## RPN7 26S proteasome non-ATPase regulatory subunit 6, Oryza sativa

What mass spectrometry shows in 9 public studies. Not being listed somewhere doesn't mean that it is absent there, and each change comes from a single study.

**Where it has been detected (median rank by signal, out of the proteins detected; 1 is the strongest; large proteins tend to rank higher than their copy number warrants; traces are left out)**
  seedling; rank 520 of 4200 (1 study)
  leaf; rank 1100 of 6200 (5 studies, 710 to 2900)
  shoot (Oryza sativa with Rhizoctonia solani); rank 980 of 4300 (1 study)
  shoot; rank 1000 of 4300 (1 study)
  cultured cells; rank 830 of 1900 (1 study)
  anther; rank 1100 of 2000 (1 study)
  leaf (Oryza sativa with Magnaporthe oryzae); rank 1500 of 2300 (1 study)
  seed; rank 2800 of 6000 (1 study)